**Protein content of Synechococcus sp. WH8109 at the first sampling point after infection with wild-type cyanophage S-TIP37 [1-273 of 1638]**

Synechococcus sp. WH8109 is a marine picocyanobacterium whose main light-harvesting antenna is the phycobilisome, a large pigment-protein complex built from phycoerythrin, phycocyanin and allophycocyanin. Mid-log cultures were infected at a multiplicity of five with S-TIP37, a T7-like cyanophage from the Red Sea. S-TIP37 carries its own copy of nblA, the gene that triggers phycobilisome breakdown in cyanobacteria. Whole cells were collected at the first of five sampling points after infection.

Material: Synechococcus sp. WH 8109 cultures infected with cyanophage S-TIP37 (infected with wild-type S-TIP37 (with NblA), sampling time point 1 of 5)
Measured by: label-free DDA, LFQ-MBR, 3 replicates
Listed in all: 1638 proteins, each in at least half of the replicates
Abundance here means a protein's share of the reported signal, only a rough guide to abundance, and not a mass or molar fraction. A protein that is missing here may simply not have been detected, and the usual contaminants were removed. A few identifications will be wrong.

| rank | gene name | accession | name | amount (ppm) |
| --- | --- | --- | --- | --- |
| 1 | mpeB | W0GWE2 | CURATED: C-phycoerythrin class II beta subunit | 110000 |
| 2 | mpeA | W0GRR6 | CURATED: C-phycoerythrin class II alpha subunit | 39000 |
| 3 | cpeB | W0GWC2 | CURATED: C-phycoerythrin class I beta subunit | 34000 |
| 4 | cpeA | W0GRQ2 | CURATED: C-phycoerythrin class I alpha subunit | 22000 |
| 5 | apcA | W0GWR0 | CURATED: Allophycocyanin alpha subunit | 19000 |
| 6 | ccmK | W0GVQ3 | Carboxysome shell peptide, CsoS1 | 16000 |
| 7 | mpeE | W0GY15 | CURATED: Rod linker polypeptide (Lr), C-phycoerythrin II-associated | 16000 |
| 8 | hup | W0H121 | DNA binding protein HU | 16000 |
| 9 | psaD | W0GRL9 | Photosystem I reaction center subunit II | 15000 |
| 10 | rpcA | W0GUY7 | CURATED: R-phycocyanin alpha subunit | 14000 |
| 11 | rpcB | W0GWB8 | CURATED: R-phycocyanin beta subunit | 14000 |
| 12 | cpeC | W0GWE1 | CURATED: Phycobilisome rod linker polypeptide (Lr), C-phycoerythrin class I-associated | 8500 |
| 13 | cbbA | W0GSR0 | Fructose-1,6-bisphosphate aldolase | 8100 |
| 14 | psaC | W0GQW8 | Photosystem I iron-sulfur center | 7700 |
| 15 | Syncc8109_0883 | W0GSV4 | SpoVT-AbrB domain-containing protein | 7300 |
| 16 | rplL | W0H242 | Large ribosomal subunit protein bL12 | 7000 |
| 17 | Syncc8109_1060 | W0GXY1 | Putative porin | 6600 |
| 18 | tufA | W0GW14 | Elongation factor Tu | 6400 |
| 19 | rpsL | W0GRH8 | Small ribosomal subunit protein uS12 | 6000 |
| 20 | mpeD | W0GV13 | CURATED: Rod linker polypeptide (Lr), C-phycoerythrin I and II-associated | 5900 |
| 21 | rpsB | W0GUD6 | Small ribosomal subunit protein uS2 | 5900 |
| 22 | Syncc8109_1056 | W0GWP3 | ABC-type Fe3+ transport system periplasmic component | 5800 |
| 23 | tpx | W0GU17 | Thioredoxin peroxidase | 5600 |
| 24 | rpsF | W0H1E5 | Small ribosomal subunit protein bS6 | 5500 |
| 25 | atpD | W0GZZ4 | ATP synthase subunit beta | 5300 |
| 26 | glnA | W0GUC6 | Glutamine synthetase | 5100 |
| 27 | Syncc8109_0104 | W0GQR9 | Uncharacterized protein | 5000 |
| 28 | rpsG | W0GW26 | Small ribosomal subunit protein uS7 | 4900 |
| 29 | gap2 | W0GV94 | Glyceraldehyde-3-phosphate dehydrogenase | 4900 |
| 30 | rpsD | W0GVN7 | Small ribosomal subunit protein uS4 | 4800 |
| 31 | rpsU | W0GUR8 | Small ribosomal subunit protein bS21 | 4600 |
| 32 | tsf | W0GZ27 | Elongation factor Ts | 4600 |
| 33 | groEL | W0H153 | Chaperonin GroEL | 4500 |
| 34 | rpsH | W0GW53 | Small ribosomal subunit protein uS8 | 4500 |
| 35 | glnB | W0H1F0 | Nitrogen regulatory protein P-II (GlnB, GlnK) | 4500 |
| 36 | rplK | W0H0Y4 | Large ribosomal subunit protein uL11 | 4400 |
| 37 | cpeE | W0GRV9 | CURATED: rod linker polypeptide (Lr), C-phycoerythrin class I-associated (CpeE) | 4400 |
| 38 | rplB | W0GW63 | Large ribosomal subunit protein uL2 | 4200 |
| 39 | rpsJ | W0GUP6 | Small ribosomal subunit protein uS10 | 4100 |
| 40 | glpX | W0GUB5 | D-fructose 1,6-bisphosphatase class 2/sedoheptulose 1,7-bisphosphatase | 4100 |
| 41 | rplR | W0GRL4 | Large ribosomal subunit protein uL18 | 4000 |
| 42 | rpe | W0GYY6 | Ribulose-phosphate 3-epimerase | 3900 |
| 43 | atpA | W0GWP9 | ATP synthase subunit alpha | 3800 |
| 44 | rplA | W0GX98 | Large ribosomal subunit protein uL1 | 3800 |
| 45 | fldA | W0GWN9 | Flavodoxin | 3700 |
| 46 | rplE | W0GRH7 | Large ribosomal subunit protein uL5 | 3700 |
| 47 | rpmE | W0GW39 | Large ribosomal subunit protein bL31 | 3700 |
| 48 | Syncc8109_1651 | W0GYB7 | Translation initiation factor IF-2 | 3600 |
| 49 | pgk | W0GXH3 | Phosphoglycerate kinase | 3500 |
| 50 | Syncc8109_2742 | W0H1D8 | Photosystem II protein PsbQ | 3500 |
| 51 | rplW | W0GRI7 | Large ribosomal subunit protein uL23 | 3500 |
| 52 | rpsP | W0GYZ2 | Small ribosomal subunit protein bS16 | 3400 |
| 53 | rplI | W0H248 | Large ribosomal subunit protein bL9 | 3400 |
| 54 | Syncc8109_1124 | W0GTI7 | SpoVT-AbrB domain-containing protein | 3300 |
| 55 | hemE | W0GZN4 | Uroporphyrinogen decarboxylase | 3300 |
| 56 | rpmB | W0GYF8 | Large ribosomal subunit protein bL28 | 3200 |
| 57 | pnp | W0GWR1 | Polyribonucleotide nucleotidyltransferase | 3200 |
| 58 | rplQ | W0GUS1 | Large ribosomal subunit protein bL17 | 3200 |
| 59 | rpsQ | W0GUT6 | Small ribosomal subunit protein uS17 | 3200 |
| 60 | rplS | W0GWZ7 | Large ribosomal subunit protein bL19 | 3200 |
| 61 | rplF | W0GUT1 | Large ribosomal subunit protein uL6 | 3200 |
| 62 | tktA | W0GR27 | Transketolase | 3100 |
| 63 | rpsC | W0GW70 | Small ribosomal subunit protein uS3 | 3100 |
| 64 | apcB | W0H1A5 | CURATED: Allophycocyanin beta subunit | 3100 |
| 65 | apcE | W0H049 | CURATED: Phycobilisome core-membrane linker polypeptide (Lcm) | 3100 |
| 66 | rplD | W0GW75 | Large ribosomal subunit protein uL4 | 3000 |
| 67 | trxA_1 | W0H0L1 | Thioredoxin | 2900 |
| 68 | rpsE | W0GW61 | Small ribosomal subunit protein uS5 | 2800 |
| 69 | Syncc8109_1273 | W0GTZ1 | Peptidyl-prolyl cis-trans isomerase | 2800 |
| 70 | STIP37_32 | A0A345AYB2 | Capsid protein | 2800 |
| 71 | psaF | W0GSG2 | Photosystem I reaction center subunit III | 2700 |
| 72 | ndk | W0H260 | Nucleoside diphosphate kinase | 2700 |
| 73 | ilvC | W0GVI1 | Ketol-acid reductoisomerase (NADP(+)) | 2700 |
| 74 | Syncc8109_1856 | W0GZ02 | Putative nickel-containing superoxide dismutase (NISOD) | 2600 |
| 75 | ftsZ | W0H096 | Cell division protein FtsZ | 2600 |
| 76 | rpl15 | W0GRH1 | Large ribosomal subunit protein uL15 | 2600 |
| 77 | petE | W0GZM0 | Type I copper blue protein: plastocyanin | 2600 |
| 78 | rplT | W0GQV5 | Large ribosomal subunit protein bL20 | 2500 |
| 79 | mpeC | W0GWD5 | CURATED: Rod linker polypeptide (Lr), C-phycoerythrin II-associated | 2500 |
| 80 | petH | W0GVU9 | Ferredoxin--NADP reductase | 2500 |
| 81 | rpmC | W0GW57 | Large ribosomal subunit protein uL29 | 2500 |
| 82 | rpsK | W0GRG6 | Small ribosomal subunit protein uS11 | 2500 |
| 83 | rplU | W0H158 | Large ribosomal subunit protein bL21 | 2500 |
| 84 | dnaK | W0GY06 | Chaperone protein DnaK | 2400 |
| 85 | Syncc8109_0861 | W0GXD6 | Uncharacterized protein | 2400 |
| 86 | prk | W0GXB0 | Phosphoribulokinase | 2400 |
| 87 | rplP | W0GRI2 | Large ribosomal subunit protein uL16 | 2300 |
| 88 | rpsI | W0GRG1 | Small ribosomal subunit protein uS9 | 2300 |
| 89 | rplX | W0GW66 | Large ribosomal subunit protein uL24 | 2300 |
| 90 | atpG | W0H1D2 | ATP synthase gamma chain | 2200 |
| 91 | cpcG | W0H1I1 | CURATED: Phycobilisome rod-core linker polypeptide CpcG (Lrc) | 2200 |
| 92 | petC | W0GWY2 | Cytochrome b6-f complex iron-sulfur subunit | 2200 |
| 93 | apcC | W0GWJ6 | CURATED: Phycobilisome core linker polypeptide (Lc), allophycocyanin-associated | 2200 |
| 94 | fdx | W0GX66 | Putative ferredoxin (2Fe-2S) | 2200 |
| 95 | rpsN | W0GS74 | Small ribosomal subunit protein uS14 | 2200 |
| 96 | tig | W0GQN8 | Trigger factor | 2200 |
| 97 | rpmF | W0GYN3 | Large ribosomal subunit protein bL32 | 2100 |
| 98 | rpsM | W0GW56 | Small ribosomal subunit protein uS13 | 2000 |
| 99 | rpoA | W0GW43 | DNA-directed RNA polymerase subunit alpha | 2000 |
| 100 | Syncc8109_1207 | W0GTR8 | Uncharacterized protein | 2000 |
| 101 | bcp | W0H1J3 | thioredoxin-dependent peroxiredoxin | 2000 |
| 102 | rplN | W0GRL8 | Large ribosomal subunit protein uL14 | 2000 |
| 103 | Syncc8109_0890 | W0GSW4 | Uncharacterized protein | 2000 |
| 104 | rpsO | W0GUJ9 | Small ribosomal subunit protein uS15 | 2000 |
| 105 | rpsS | W0GUU1 | Small ribosomal subunit protein uS19 | 2000 |
| 106 | Syncc8109_1903 | W0GZ43 | Cytochrome b6-f complex subunit PetP | 2000 |
| 107 | psbU | W0GX33 | Photosystem II extrinsic protein U | 1900 |
| 108 | Syncc8109_1402 | W0GU89 | Translation initiation factor IF-2 | 1900 |
| 109 | Syncc8109_2689 | W0GXV0 | DUF4278 domain-containing protein | 1900 |
| 110 | groES | W0GWB2 | Co-chaperonin GroES | 1900 |
| 111 | Syncc8109_2358 | W0GWQ0 | DUF3747 domain-containing protein | 1800 |
| 112 | cysK | W0GVV2 | Cysteine synthase | 1800 |
| 113 | atpH | W0H199 | ATP synthase subunit delta | 1800 |
| 114 | rplC | W0GRM8 | Large ribosomal subunit protein uL3 | 1800 |
| 115 | acs | W0GZB0 | Acetyl-coenzyme A synthetase | 1800 |
| 116 | Syncc8109_0508 | W0GRZ6 | UspA domain-containing protein | 1700 |
| 117 | rpoB | W0GW13 | DNA-directed RNA polymerase subunit beta | 1700 |
| 118 | guaB | W0GVX2 | IMP dehydrogenase related 2 | 1700 |
| 119 | rplM | W0GW50 | Large ribosomal subunit protein uL13 | 1700 |
| 120 | rpmA | W0GWD9 | Large ribosomal subunit protein bL27 | 1700 |
| 121 | rpaB | W0GX88 | Probable transcriptional regulator ycf27 | 1700 |
| 122 | cbbL | W0H0G5 | Ribulose bisphosphate carboxylase large chain | 1700 |
| 123 | rplJ | W0GXI4 | Large ribosomal subunit protein uL10 | 1600 |
| 124 | pyrC | W0GZR7 | Dihydroorotase | 1600 |
| 125 | psb28 | W0GUG2 | Photosystem II reaction center Psb28 protein | 1600 |
| 126 | rpoZ | W0H142 | DNA-directed RNA polymerase subunit omega | 1600 |
| 127 | apcF | W0GZ23 | CURATED: Allophycocyanin beta-18 subunit | 1500 |
| 128 | fusA | W0GRD2 | Elongation factor G | 1500 |
| 129 | sqdB | W0GQV1 | Sulfolipid (UDP-sulfoquinovose) biosynthesis protein | 1500 |
| 130 | rplV | W0GRM3 | Large ribosomal subunit protein uL22 | 1400 |
| 131 | serA | W0GZX2 | D-3-phosphoglycerate dehydrogenase | 1400 |
| 132 | STIP37_1 | A0A345AY83 | Uncharacterized protein | 1400 |
| 133 | Syncc8109_0968 | W0GT36 | Uncharacterized protein | 1400 |
| 134 | Syncc8109_2502 | W0H1W8 | RNA-binding region RNP-1 (RNA recognition motif) | 1400 |
| 135 | clpP-2 | W0GVM0 | ATP-dependent Clp protease proteolytic subunit | 1400 |
| 136 | urtA1 | W0GXU0 | Putative urea ABC transporter, urea binding protein | 1400 |
| 137 | ftrV | W0GWG0 | Putative ferredoxin-thioredoxin reductase, variable chain | 1400 |
| 138 | ssb | W0GR10 | Single-stranded DNA-binding protein | 1300 |
| 139 | thrC | W0GY27 | Threonine synthase | 1300 |
| 140 | opcA | W0GVN6 | Putative glucose 6-phosphate dehydrogenase effector OpcA | 1300 |
| 141 | purH | W0GRA1 | Bifunctional purine biosynthesis protein PurH | 1300 |
| 142 | psbF | W0GR67 | Cytochrome b559 subunit beta | 1300 |
| 143 | clpP1 | W0GTW5 | ATP-dependent Clp protease proteolytic subunit | 1300 |
| 144 | groEL2 | W0GVE2 | Chaperonin GroEL | 1300 |
| 145 | rpoC2 | W0GW86 | DNA-directed RNA polymerase subunit beta' | 1300 |
| 146 | Syncc8109_0559 | W0GWL2 | Delta-aminolevulinic acid dehydratase | 1200 |
| 147 | Syncc8109_2102 | W0GW34 | YlqD protein | 1200 |
| 148 | adk | W0GUS6 | Adenylate kinase | 1200 |
| 149 | nusG | W0H247 | Transcription termination/antitermination protein NusG | 1200 |
| 150 | atpF | W0GWI9 | ATP synthase subunit b | 1200 |
| 151 | psaE | W0GWI8 | Photosystem I reaction center subunit IV | 1200 |
| 152 | hli6 | W0H1K8 | Putative high light inducible protein | 1200 |
| 153 | gcsH | W0H115 | Glycine cleavage system H protein | 1200 |
| 154 | rpoC1 | W0H0W5 | DNA-directed RNA polymerase subunit gamma | 1200 |
| 155 | fabI | W0GR80 | Enoyl-[acyl-carrier-protein] reductase | 1200 |
| 156 | rps1a | W0GRV7 | RNA binding S1 | 1100 |
| 157 | Syncc8109_0582 | W0GWM1 | DUF4278 domain-containing protein | 1100 |
| 158 | Syncc8109_0730 | W0GSI4 | Uncharacterized protein | 1100 |
| 159 | eno | W0H0Z0 | Enolase | 1100 |
| 160 | Syncc8109_0744 | W0GX29 | inorganic diphosphatase | 1100 |
| 161 | Syncc8109_0118 | W0GU38 | Glutathione peroxidase | 1100 |
| 162 | rpmI | W0GTY3 | Large ribosomal subunit protein bL35 | 1000 |
| 163 | rpsR | W0GYP9 | Small ribosomal subunit protein bS18 | 1000 |
| 164 | clpC | W0GXR9 |  | 1000 |
| 165 | petF1 | W0GWI6 | Ferredoxin (2Fe-2S) | 990 |
| 166 | fabG | W0GSB9 | 3-oxoacyl-[acyl-carrier-protein] reductase | 980 |
| 167 | Syncc8109_0443 | W0GUZ1 | 50S ribosomal protein L29 | 980 |
| 168 | rnd | W0GUX5 | 3'-5' exonuclease | 980 |
| 169 | nusA | W0H114 | Transcription termination/antitermination protein NusA | 970 |
| 170 | Syncc8109_2081 | W0GW11 | Thioredoxin reductase | 960 |
| 171 | pntA-1 | W0H0R7 | proton-translocating NAD(P)(+) transhydrogenase | 950 |
| 172 | Syncc8109_1050 | W0GTB1 | HTH of cAMP family transcriptional regulator | 930 |
| 173 | glgC | W0GXS0 | Glucose-1-phosphate adenylyltransferase | 930 |
| 174 | Syncc8109_0717 | W0GSI0 | UPF0234 protein Syncc8109_0717 | 920 |
| 175 | csoS2 | W0H0C8 | Putative carboxysome structural peptide CsoS2 | 920 |
| 176 | cysD | W0GVZ1 | sulfate adenylyltransferase | 920 |
| 177 | Syncc8109_0845 | W0GW81 | Inverse autotransporter beta-domain domain-containing protein | 910 |
| 178 | Syncc8109_2638 | W0GXP7 | Uncharacterized protein | 910 |
| 179 | rpsT | W0H106 | Small ribosomal subunit protein bS20 | 910 |
| 180 | apcD | W0GU26 | CURATED: Allophycocyanin alpha-B subunit | 910 |
| 181 | infC | W0GQZ7 | Translation initiation factor IF-3 | 900 |
| 182 | dapL | W0GRC0 | LL-diaminopimelate aminotransferase | 890 |
| 183 | spt | W0GUF1 |  | 880 |
| 184 | ureC | W0H182 | Urease subunit alpha | 880 |
| 185 | infB | W0H0X4 | Translation initiation factor IF-2 | 870 |
| 186 | Syncc8109_1300 | W0GTZ2 | Uncharacterized protein | 870 |
| 187 | Syncc8109_2208 | W0GW64 | Outer envelope membrane protein-like protein | 870 |
| 188 | glyS | W0GZ22 | Glycine--tRNA ligase beta subunit | 870 |
| 189 | icd | W0GR53 | Isocitrate dehydrogenase | 870 |
| 190 | Syncc8109_2483 | W0H1R7 | UPF0367 protein Syncc8109_2483 | 850 |
| 191 | kaiC | W0GW71 | Circadian clock oscillator protein KaiC | 850 |
| 192 | chlI | W0GZH0 | Mg-protoporphyrin IX chelatase | 840 |
| 193 | ribH | W0GQX6 | 6,7-dimethyl-8-ribityllumazine synthase | 840 |
| 194 | Syncc8109_1075 | W0GXZ1 | Putative phycobilisome linker polypeptide | 830 |
| 195 | STIP37_3 | A0A345AY85 | Uncharacterized protein | 830 |
| 196 | Syncc8109_0496 | W0GRV1 | DUF2470 domain-containing protein | 820 |
| 197 | Syncc8109_0615 | W0GWR2 | Uncharacterized protein | 820 |
| 198 | Syncc8109_0863 | W0GXF1 | DUF3386 domain-containing protein | 810 |
| 199 | Syncc8109_0807 | W0GSQ0 | Thioredoxin domain-containing protein | 810 |
| 200 | Syncc8109_1299 | W0GYJ8 | Phosphoesterase PHP-like protein | 800 |
| 201 | lpdA | W0GZ07 | Dihydrolipoyl dehydrogenase | 800 |
| 202 | hemF | W0GWA0 | Oxygen-dependent coproporphyrinogen-III oxidase | 800 |
| 203 | pmbA | W0GU35 | Putative modulator of DNA gyrase | 800 |
| 204 | Syncc8109_0707 | W0GVV3 | Uncharacterized protein | 790 |
| 205 | ilvE | W0GYM8 | Branched-chain-amino-acid aminotransferase | 790 |
| 206 | Syncc8109_2724 | W0GXY7 | Ferredoxin--nitrite reductase | 790 |
| 207 | trxA | W0GVC6 | Thioredoxin | 790 |
| 208 | hemL | W0GVX1 | Glutamate-1-semialdehyde 2,1-aminomutase | 790 |
| 209 | mreB | W0GU49 | Cell shape-determining protein MreB | 780 |
| 210 | chlP | W0GUA3 | Geranylgeranyl reductase | 770 |
| 211 | Syncc8109_2611 | W0H111 | Putative reductase | 760 |
| 212 | dapB | W0GST4 | 4-hydroxy-tetrahydrodipicolinate reductase | 760 |
| 213 | ahcY | W0GQT9 | Adenosylhomocysteinase | 760 |
| 214 | ilvN | W0GW22 | Acetolactate synthase small subunit | 760 |
| 215 | Syncc8109_1528 | W0GZ92 | DUF1816 domain-containing protein | 760 |
| 216 | deaD | W0GWI1 | ATP-dependent RNA helicase DeaD | 750 |
| 217 | Dxs | W0GYH9 | 1-deoxy-D-xylulose-5-phosphate synthase | 750 |
| 218 | thrS | W0GYC2 | Threonine--tRNA ligase | 750 |
| 219 | Syncc8109_2446 | W0GX48 | Putative glutathione S-transferase | 740 |
| 220 | Syncc8109_0221 | W0GVS4 | SAM dependent carboxyl methyltransferase | 730 |
| 221 | psbV | W0H169 | Photosystem II extrinsic protein V | 720 |
| 222 | Syncc8109_1294 | W0GYJ2 | Flavin reductase like domain-containing protein | 720 |
| 223 | efp | W0GV33 | Elongation factor P | 720 |
| 224 | sufC | W0H1K7 | FeS assembly ATPase SufC | 710 |
| 225 | Syncc8109_2101 | W0H0U7 | Dihydrolipoamide acetyltransferase component of pyruvate dehydrogenase complex | 710 |
| 226 | pdhA | W0H042 | Pyruvate dehydrogenase E1 component subunit alpha | 710 |
| 227 | msrB | W0H1J0 | Peptide methionine sulfoxide reductase MsrB | 710 |
| 228 | rrf | W0H0G9 | Ribosome-recycling factor | 710 |
| 229 | Syncc8109_1547 | W0GUJ7 | thioredoxin-dependent peroxiredoxin | 710 |
| 230 | Syncc8109_2462 | W0GX61 | TPR-repeat protein, specific for cyanobacteria | 710 |
| 231 | pcr | W0GZA0 | Protochlorophyllide reductase | 700 |
| 232 | Syncc8109_2173 | W0GZS5 | Band 7 protein | 690 |
| 233 | Syncc8109_2538 | W0GXE3 | Two component transcriptional regulator, LuxR family | 690 |
| 234 | minE | W0GRX4 | Cell division topological specificity factor | 690 |
| 235 | Syncc8109_0058 | W0GTX7 | High light-inducible protein-like protein | 690 |
| 236 | htpG | W0GTW3 | ATP-binding region, ATPase-like protein | 680 |
| 237 | Syncc8109_0060 | W0GQM7 | Uncharacterized protein | 680 |
| 238 | psaB | W0GW37 | Photosystem I P700 chlorophyll a apoprotein A2 | 680 |
| 239 | tal | W0GSM1 | Transaldolase | 670 |
| 240 | mnmE | W0H227 | tRNA modification GTPase MnmE | 670 |
| 241 | cpeZ | W0GRU3 | Putative bilin biosynthesis protein cpeZ | 670 |
| 242 | topA | W0GSA1 | DNA topoisomerase 1 | 660 |
| 243 | dapA | W0GQW6 | 4-hydroxy-tetrahydrodipicolinate synthase | 660 |
| 244 | ndhN | W0GRJ3 | NAD(P)H-quinone oxidoreductase subunit N | 660 |
| 245 | Syncc8109_0011 | W0GQQ1 | NusB family protein | 660 |
| 246 | ccmK2 | W0GVK9 | Putative carbon dioxide concentrating mechanism protein CcmK | 650 |
| 247 | Syncc8109_1657 | W0GZL9 | DUF1824 domain-containing protein | 640 |
| 248 | Syncc8109_0565 | W0GS39 | CP12 domain-containing protein | 630 |
| 249 | rne | W0GRG8 | Ribonuclease, Rne/Rng family | 630 |
| 250 | pdhB | W0GXW7 | Pyruvate dehydrogenase E1 beta subunit | 630 |
| 251 | guaA | W0GQU7 | GMP synthase [glutamine-hydrolyzing] | 630 |
| 252 | Syncc8109_0344 | W0GRJ1 | HEAT repeat domain-containing protein | 620 |
| 253 | DHSS | W0GQL8 | Soluble hydrogenase small subunit | 620 |
| 254 | Syncc8109_1863 | W0GVL2 | (4Fe-4S)-binding protein | 620 |
| 255 | atpE | W0H193 | ATP synthase epsilon chain | 620 |
| 256 | psbB | W0GV42 | Photosystem II CP47 reaction center protein | 610 |
| 257 | Syncc8109_1529 | W0GUK6 | RNA methyltransferase TrmH, group 3 | 610 |
| 258 | dnaN | W0GQP1 | Beta sliding clamp | 610 |
| 259 | raiA | W0GZL7 | Ribosome hibernation promoting factor | 610 |
| 260 | fabF | W0GU72 | 3-oxoacyl-[acyl-carrier-protein] synthase 2 | 600 |
| 261 | ftrC | W0H1H5 | Ferredoxin-thioredoxin reductase, catalytic chain | 600 |
| 262 | Syncc8109_0755 | W0GSK6 | Single-stranded DNA-binding protein | 590 |
| 263 | zwf | W0H0I9 | Glucose-6-phosphate 1-dehydrogenase | 590 |
| 264 | cobC | W0GX70 | Putative alpha-ribazole-5'-P phosphatase | 590 |
| 265 | STIP37_8 | A0A345AY89 | Uncharacterized protein | 590 |
| 266 | Syncc8109_0964 | W0GWH2 | Two component transcriptional regulator, winged helix family | 580 |
| 267 | accC | W0H1F6 | Biotin carboxylase | 580 |
| 268 | argG | W0GY11 | Argininosuccinate synthase | 580 |
| 269 | liaS | W0GRI3 | Lipoyl synthase | 580 |
| 270 | purS | W0GSQ7 | Phosphoribosylformylglycinamidine synthase subunit PurS | 580 |
| 271 | Syncc8109_0006 | W0GQP6 | DNA topoisomerase (ATP-hydrolyzing) | 580 |
| 272 | fadD | W0H0R3 | Putative long-chain-fatty-acid--CoA ligase | 580 |
| 273 | rbcS | W0GZ91 | Ribulose bisphosphate carboxylase small subunit | 570 |

Phycobilisome proteins lead the list: class I and class II C-phycoerythrin subunits, allophycocyanin, R-phycocyanin and several rod linker polypeptides. They are followed by the carboxysome shell protein CsoS1, photosystem I subunits PsaD and PsaC, Calvin-cycle enzymes and many ribosomal proteins, as expected for a growing photosynthetic cyanobacterium. Phage proteins make up only a small share of the identifications at this early point.